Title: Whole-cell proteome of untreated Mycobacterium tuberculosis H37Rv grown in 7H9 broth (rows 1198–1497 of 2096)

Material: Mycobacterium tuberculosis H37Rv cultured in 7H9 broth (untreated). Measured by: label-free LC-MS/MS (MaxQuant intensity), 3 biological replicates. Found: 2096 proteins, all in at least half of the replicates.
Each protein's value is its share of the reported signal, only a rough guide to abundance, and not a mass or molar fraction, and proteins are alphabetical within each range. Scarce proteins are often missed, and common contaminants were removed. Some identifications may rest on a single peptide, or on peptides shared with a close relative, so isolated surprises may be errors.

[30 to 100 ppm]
* accD2 (Probable biotin-dependent acyl-coenzyme A carboxylase beta2 subunit)
* ackA (Acetate kinase)
* acpS (Holo-[acyl-carrier-protein] synthase)
* add (Adenosine deaminase)
* amiA1 (Possible N-acyl-L-amino acid amidohydrolase AmiA1 (N-acyl-L-amino acid aminohydrolase))
* amiB1 (Probable amidohydrolase AmiB1 (aminohydrolase))
* aosR (Oxidative stress regulator AosR)
* apeB (Probable M18 family aminopeptidase 2)
* apt (Adenine phosphoribosyltransferase)
* arfA (Peptidoglycan-binding protein ArfA)
* argF (Ornithine carbamoyltransferase)
* argJ (Arginine biosynthesis bifunctional protein ArgJ)
* aroK (Shikimate kinase)
* asnB (Putative asparagine synthetase [glutamine-hydrolyzing])
* atsA (Possible arylsulfatase AtsA (aryl-sulfate sulphohydrolase) (arylsulphatase))
* carA (Carbamoyl phosphate synthase small chain)
* chaA (Probable ionic transporter integral membrane protein ChaA)
* coaA (Pantothenate kinase)
* cobN (Cobalamin biosynthesis protein CobN)
* csm6 (CRISPR system endoribonuclease Csm6)
* ctpF (Probable cation-transporting ATPase F)
* cut2 (Probable carboxylesterase Culp2)
* cut7 (Carboxylesterase Culp1)
* cya (Adenylate cyclase)
* cydB (Probable integral membrane cytochrome D ubiquinol oxidase (subunit II) CydB (cytochrome BD-I oxidase subunit II))
* cydD (Probable component linked with the assembly of cytochrome transport transmembrane ATP-binding protein ABC transporter CydD)
* cyp135B1 (Putative cytochrome P450 135B1)
* cysD (Sulfate adenylyltransferase subunit 2)
* cysM (O-phosphoserine sulfhydrylase)
* dao (D-amino-acid oxidase)
* dapC (Probable N-succinyldiaminopimelate aminotransferase DapC)
* dapF (Diaminopimelate epimerase)
* dcd (dCTP deaminase, dUMP-forming)
* dhmA2 (Haloalkane dehalogenase 2)
* dnaE1 (DNA polymerase III subunit alpha)
* eccC2 (ESX conserved component EccC2. ESX-2 type VII secretion system protein. Possible membrane protein.)
* eccD1 (ESX-1 secretion system protein EccD1)
* eccD2 (ESX-2 secretion system protein eccD2)
* eccE2 (ESX-2 secretion system protein EccE2)
* echA10 (Probable enoyl-CoA hydratase EchA10 (enoyl hydrase) (unsaturated acyl-CoA hydratase) (crotonase))
* echA11 (Probable enoyl-CoA hydratase EchA11 (enoyl hydrase) (unsaturated acyl-CoA hydratase) (crotonase))
* echA19 (Enoyl-CoA hydratase EchA19)
* echA2 (enoyl-CoA hydratase EchA2 (enoyl hydrase) (unsaturated acyl-CoA hydratase) (crotonase))
* espG3 (ESX-3 secretion-associated protein EspG3)
* esxC (ESAT-6-like protein EsxC)
* fadA5 (Steroid 3-ketoacyl-CoA thiolase)
* fadD12 (Possible long-chain-fatty-acid--CoA ligase FadD12 (fatty-acid-CoA synthetase) (fatty-acid-CoA synthase))
* fadD16 (Possible fatty-acid-CoA ligase FadD16 (fatty-acid-CoA synthetase) (fatty-acid-CoA synthase))
* fadD22 (p-hydroxybenzoic acid--AMP ligase FadD22)
* fadE1 (Probable acyl-CoA dehydrogenase FadE1)
* fadE21 (Probable acyl-CoA dehydrogenase FadE21)
* fadE26 (Acyl-CoA dehydrogenase FadE26)
* fdxB (Possible electron transfer protein FdxB)
* fecB (Probable FEIII-dicitrate-binding periplasmic lipoprotein FecB)
* folE (GTP cyclohydrolase 1)
* folP2 (Inactive dihydropteroate synthase 2)
* fprA (NADPH-ferredoxin reductase FprA)
* gatC (Glutamyl-tRNA(Gln) amidotransferase subunit C)
* glgB (1,4-alpha-glucan branching enzyme GlgB)
* glgC (Glucose-1-phosphate adenylyltransferase)
* glpK (Glycerol kinase)
* glpQ1 (Probable glycerophosphodiester phosphodiesterase 1)
* gltD (Glutamate synthase [NADPH] small chain)
* gpsA1 (Glycerol-3-phosphate dehydrogenase [NAD(P)+] 1)
* grcC2 (Dimethylallyltranstransferase)
* helY (Probable helicase HelY)
* helZ (Probable helicase HelZ)
* hemC (Porphobilinogen deaminase)
* hemE (Uroporphyrinogen decarboxylase)
* hpt (Hypoxanthine-guanine phosphoribosyltransferase)
* htm (2-heptyl-1-hydroxyquinolin-4(1H)-one methyltransferase)
* iniA (Isoniazid-induced protein IniA)
* ispE (4-diphosphocytidyl-2-C-methyl-D-erythritol kinase)
* ispF (2-C-methyl-D-erythritol 2,4-cyclodiphosphate synthase)
* kshA (3-ketosteroid-9-alpha-monooxygenase, oxygenase component)
* ldtB (L,D-transpeptidase 2)
* lipJ (Bifunctional lipase/adenylate cyclase LipJ)
* lppY (Probable conserved lipoprotein LppY)
* lprF (Putative diacylated glycolipid transporter LprF)
* lprK (Possible Mce-family lipoprotein LprK (Mce-family lipoprotein Mce1E))
* lprQ (L,D-transpeptidase 5)
* ltp1 (Probable lipid-transfer protein Ltp1)
* menE (Probable 2-succinylbenzoate--CoA ligase)
* mftC (Mycofactocin maturase MftC)
* mmpL11 (Heme uptake protein MmpL11)
* mmsB (Probable 3-hydroxyisobutyrate dehydrogenase)
* moaE1 (Molybdopterin synthase catalytic subunit 1)
* moeW (Possible molybdopterin biosynthesis protein MoeW)
* mpt51 (MPT51/MPB51 antigen)
* mqo (Probable malate:quinone oxidoreductase)
* mshB (1D-myo-inositol 2-acetamido-2-deoxy-alpha-D-glucopyranoside deacetylase)
* mtnN (5'-methylthioadenosine/S-adenosylhomocysteine nucleosidase)
* mtr (Mycothione reductase)
* murC (UDP-N-acetylmuramate--L-alanine ligase)
* mutT1 (8-oxo-(d)GTP phosphatase)
* mycP2 (Mycosin-2)
* nadR (Possible transcriptional regulatory protein NadR (probably AsnC-family))
* nlhH (Carboxylesterase NlhH)
* nuoB (NADH-quinone oxidoreductase subunit B)
* nuoH (NADH-quinone oxidoreductase subunit H)
* nuoJ (Probable NADH dehydrogenase I (chain J) NuoJ (NADH-ubiquinone oxidoreductase chain J))
* nuoL (NADH-quinone oxidoreductase subunit L)
* nuoN (NADH-quinone oxidoreductase subunit N)
* opcA (Putative OXPP cycle protein OpcA)
* oplA (Probable 5-oxoprolinase OplA (5-oxo-L-prolinase) (pyroglutamase) (5-OPASE))
* oppD (Oligopeptide transport ATP-binding protein OppD)
* OprA (Osmosensory protein A)
* pbpA (Peptidoglycan D,D-transpeptidase PbpA)
* pdxH (Pyridoxine 5'-phosphate oxidase)
* phoR (Possible two component system response sensor kinase membrane associated PhoR)
* pknE (Serine/threonine-protein kinase PknE)
* pknK (Serine/threonine-protein kinase PknK)
* pks11 (Methyl-branched alkylpyrone synthesis polyketide synthase-like Pks11)
* PPE18 (PPE family protein PPE18)
* ppk2 (GDP-polyphosphate phosphotransferase)
* ppx2 (Exopolyphosphatase 2)
* purE (N5-carboxyaminoimidazole ribonucleotide mutase)
* pyrD (Dihydroorotate dehydrogenase (quinone))
* pyrR (Bifunctional protein PyrR)
* recR (Recombination protein RecR)
* relB (Antitoxin RelB)
* rfbE (Probable O-antigen/lipopolysaccharide transport ATP-binding protein ABC transporter RfbE)
* ribD
* ribF
* rnj (Ribonuclease J)
* rpmI (Large ribosomal subunit protein bL35)
* rsmH (Ribosomal RNA small subunit methyltransferase H)
* Rv0023 (Uncharacterized HTH-type transcriptional regulator Rv0023)
* Rv0074 (Conserved protein)
* Rv0075 (Probable aminotransferase)
* Rv0078 (Probable transcriptional regulatory protein)
* Rv0135c (Possible transcriptional regulatory protein)
* Rv0139 (Possible oxidoreductase)
* Rv0145 (Putative S-adenosyl-L-methionine-dependent methyltransferase Rv0145)
* Rv0149 (Possible quinone oxidoreductase (NADPH:quinone oxidoreductase) (zeta-crystallin))
* Rv0158 (Probable transcriptional regulatory protein (possibly TetR-family))
* Rv0207c (NYN domain-containing protein)
* Rv0221 (Putative diacyglycerol O-acyltransferase Rv0221)
* Rv0223c (Probable aldehyde dehydrogenase)
* Rv0265c (Probable periplasmic iron-transport lipoprotein)
* Rv0298 (Antitoxin Rv0298)
* Rv0307c (Unknown protein)
* Rv0316 (Possible muconolactone isomerase)
* Rv0349 (Hypothetical protein)
* Rv0356c (Conserved protein)
* Rv0360c (Conserved protein)
* Rv0365c (Conserved protein)
* Rv0428c (Probable histone acetyltransferase Rv0428c)
* Rv0461 (Protein Rv0461)
* Rv0472c (Uncharacterized HTH-type transcriptional regulator Rv0472c)
* Rv0473 (Possible conserved transmembrane protein)
* Rv0480c (Hydrolase Rv0480c)
* Rv0485 (Transcriptional regulator Rv0485)
* Rv0495c (Probable redox regulatory protein Rv0495c)
* Rv0513 (Possible conserved transmembrane protein)
* Rv0526 (Possible thioredoxin protein (thiol-disulfide interchange protein))
* Rv0531 (Possible conserved membrane protein)
* Rv0546c (Conserved protein)
* Rv0567 (Probable methyltransferase/methylase)
* Rv0571c (Putative phosphoribosyl transferase Rv0571c)
* Rv0572c (Uncharacterized protein Rv0572c)
* Rv0633c (Possible exported protein)
* Rv0687 (Uncharacterized NAD-dependent oxidoreductase Rv0687)
* Rv0690c (DUF2332 domain-containing protein)
* Rv0712 (Formylglycine-generating enzyme)
* Rv0785 (KsdD-like steroid dehydrogenase Rv0785)
* Rv0791c (Conserved protein)
* Rv0813c (Peroxynitrite isomerase 2)
* Rv0877 (Uncharacterized protein Rv0877)
* Rv0885 (Uncharacterized protein Rv0885)
* Rv0910 (Toxin Rv0910)
* Rv0913c (Possible dioxygenase)
* Rv0914c (Possible lipid carrier protein or keto acyl-CoA thiolase)
* Rv0959 (Uncharacterized protein Rv0959)
* Rv0991c (Conserved serine rich protein)
* Rv1059 (Conserved protein)
* Rv1069c (Conserved protein)
* Rv1096 (Possible glycosyl hydrolase)
* Rv1101c (Putative transport protein Rv1101c)
* Rv1117 (Conserved protein)
* Rv1140 (Probable integral membrane protein)
* Rv1155 (F420H(2)-dependent reductase Rv1155)
* Rv1156 (Conserved protein)
* Rv1231c (Probable membrane protein)
* Rv1234 (Probable transmembrane protein)
* Rv1288 (Esterase Rv1288)
* Rv1314c (Corrinoid adenosyltransferase)
* Rv1333 (Uncharacterized aminopeptidase Rv1333)
* Rv1360 (Uncharacterized protein Rv1360)
* Rv1422 (Putative gluconeogenesis factor)
* Rv1428c (Phospholipid/glycerol acyltransferase domain-containing protein)
* Rv1429 (Conserved protein)
* Rv1443c (Unknown protein)
* Rv1462 (Iron-sulfur cluster assembly SufBD family protein Rv1462)
* Rv1466 (Conserved protein)
* Rv1486c (Uncharacterized protein Rv1486c)
* Rv1501 (Uncharacterized protein Rv1501)
* Rv1507c (Uncharacterized protein Rv1507c)
* Rv1508c (Probable membrane protein)
* Rv1513 (Conserved protein)
* Rv1524 (Uncharacterized glycosyltransferase Rv1524)
* Rv1533 (Putative monooxygenase Rv1533)
* Rv1556 (Uncharacterized HTH-type transcriptional regulator Rv1556)
* Rv1615 (Probable membrane protein)
* Rv1628c (Conserved protein)
* Rv1692 (D-glycerol 3-phosphate phosphatase)
* Rv1693 (Conserved hypothetical protein)
* Rv1707 (Probable conserved transmembrane protein)
* Rv1711 (Uncharacterized RNA pseudouridine synthase Rv1711)
* Rv1778c (Unknown protein)
* Rv1825 (UPF0749 protein Rv1825)
* Rv1866 (Probable CoA-transferase Rv1866)
* Rv1867 (Conserved protein)
* Rv1882c (Probable short-chain type dehydrogenase/reductase)
* Rv1993c (Uncharacterized protein Rv1993c)
* Rv2047c (Uncharacterized protein Rv2047c)
* Rv2090 (5'-3' exonuclease)
* Rv2134c (Conserved protein)
* Rv2137c (Uncharacterized protein)
* Rv2148c (Pyridoxal phosphate homeostasis protein)
* Rv2149c (Purine nucleoside phosphorylase Rv2149c)
* Rv2175c (DNA-binding protein Rv2175c)
* Rv2182c (1-acylglycerol-3-phosphate O-acyltransferase)
* Rv2206 (Uncharacterized protein Rv2206)
* Rv2216 (Epimerase family protein Rv2216)
* Rv2228c (Bifunctional protein Rv2228c)
* Rv2237A (Conserved protein)
* Rv2257c (Conserved protein)
* Rv2326c (Uncharacterized ABC transporter ATP-binding protein Rv2326c)
* Rv2406c (Conserved protein)
* Rv2410c (Conserved protein)
* Rv2417c (DegV domain-containing protein Rv2417c)
* Rv2425c (VWA domain-containing protein)
* Rv2499c (Possible oxidase regulatory-related protein)
* Rv2522c (Peptidase M20 dimerisation domain-containing protein)
* Rv2529 (Hypothetical protein)
* Rv2548A (Conserved protein)
* Rv2622 (Possible methyltransferase (methylase))
* Rv2630 (Probable protein archease)
* Rv2675c (Methyltransferase domain-containing protein)
* Rv2709 (Probable conserved transmembrane protein)
* Rv2714 (Conserved alanine and leucine rich protein)
* Rv2715 (Uncharacterized protein Rv2715)
* Rv2732c (Probable conserved transmembrane protein)
* Rv2743c (Putative envelope-preserving system protein Rv2743c)
* Rv2857c (Probable short-chain type dehydrogenase/reductase)
* Rv2859c (Putative glutamine amidotransferase Rv2859c)
* Rv2900c (Uncharacterized oxidoreductase Rv2900c)
* Rv2923c (Uncharacterized protein Rv2923c)
* Rv2949c (Chorismate pyruvate-lyase)
* Rv2955c (Conserved protein)
* Rv2959c (Rhamnosyl O-methyltransferase)
* Rv2962c (PGL/p-HBAD biosynthesis rhamnosyltransferase)
* Rv3033 (Unknown protein)
* Rv3035 (Protein Rv3035)
* Rv3040c (Conserved protein)
* Rv3079c (Conserved protein)
* Rv3104c (Possible conserved transmembrane protein)
* Rv3161c (Possible dioxygenase)
* Rv3168 (Putative aminoglycoside phosphotransferase)
* Rv3197 (Probable conserved ATP-binding protein ABC transporter)
* Rv3198A (Putative glutaredoxin Rv3198A)
* Rv3212 (Conserved alanine valine rich protein)
* Rv3268 (TIGR03089 family protein)
* Rv3278c (Probable conserved transmembrane protein)
* Rv3365c (Conserved protein)
* Rv3376 (Phosphatase Rv3376)
* Rv3480c (Putative diacyglycerol O-acyltransferase Rv3480c)
* Rv3579c (Uncharacterized tRNA/rRNA methyltransferase Rv3579c)
* Rv3587c (Probable conserved membrane protein)
* Rv3693 (Possible conserved membrane protein)
* Rv3767c (Putative S-adenosyl-L-methionine-dependent methyltransferase Rv3767c)
* Rv3773c (Conserved protein)
* Rv3813c (Conserved protein)
* Rv3856c (Polymerase/histidinol phosphatase N-terminal domain-containing protein)
* Rv3909 (Conserved protein)
* sdhB
* sdhD
* secE (Protein translocase subunit SecE)
* senX3 (Sensor-like histidine kinase SenX3)
* sirR (Probable transcriptional repressor SirR)
* smtB (HTH-type transcriptional repressor SmtB)
* sthA (Probable soluble pyridine nucleotide transhydrogenase)
* subI (Probable sulfate-binding lipoprotein SubI)
* suhB (Inositol-1-monophosphatase SuhB)
* tatB (Sec-independent protein translocase protein TatB)
* TB22.2 (Esterase Rv3036c)
* thiE (Thiamine-phosphate synthase)
* thyA (Thymidylate synthase ThyA)
* trmD (tRNA (guanine-N(1)-)-methyltransferase)
* truB (tRNA pseudouridine synthase B)
* ung (Uracil-DNA glycosylase)
* uppS (Decaprenyl diphosphate synthase)
* uvrB (UvrABC system protein B)
* vapB33 (Antitoxin VapB33)
* vapB39 (Antitoxin VapB39)
* vapB40 (Antitoxin VapB40)
* vapC47 (Ribonuclease VapC47)
* wbbL (N-acetylglucosaminyl-diphospho-decaprenol L-rhamnosyltransferase)
* XPB (DNA 3'-5' helicase XPB)